## Canis lupus Palmitoyltransferase (ZDHHC20)

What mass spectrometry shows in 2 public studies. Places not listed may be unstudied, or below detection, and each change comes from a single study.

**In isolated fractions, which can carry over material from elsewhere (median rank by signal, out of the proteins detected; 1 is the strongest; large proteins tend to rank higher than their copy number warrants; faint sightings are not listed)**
- dog uterine stromal cells, extracellular vesicles — #350 of 2200 (1 study)

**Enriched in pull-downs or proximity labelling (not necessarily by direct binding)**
- claudin 18.1 pull-down vs GFP alone — anti-GFP pull-downs from MDCK-C7 cells expressing tagged human claudins or GFP — 2.8× (n=4)
- claudin 24 pull-down vs GFP alone — anti-GFP pull-downs from MDCK-C7 cells expressing tagged human claudins or GFP — 2.5× (n=4)